plbd2 (Phospholipase B-like), Danio rerio [A2RV19]

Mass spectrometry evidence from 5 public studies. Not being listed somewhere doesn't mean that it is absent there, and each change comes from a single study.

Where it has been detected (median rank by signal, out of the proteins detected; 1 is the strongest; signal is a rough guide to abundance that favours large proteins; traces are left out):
gastrointestinal tract [rank 100 of 1700 (1 study)]
embryo [rank 1500 of 7700 (1 study)]
liver [rank 3300 of 5200 (1 study)]
larval trunk [rank 4300 of 6800 (1 study)]
PAC2 cells [rank 4300 of 6400 (1 study)]

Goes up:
zebrafish PAC2 embryonic cell line cultured cells | day 14 (stationary phase) vs day 8 (exponential phase) | 1.9x (n=4)
zebrafish PAC2 embryonic cell line cultured cells | day 28 (late stationary phase) vs day 4 (early exponential phase) | 2.7x (n=3)
zebrafish PAC2 embryonic cell line cultured cells | day 18 (early stationary phase) vs day 7 (mid-exponential phase) | 1.7x (n=3)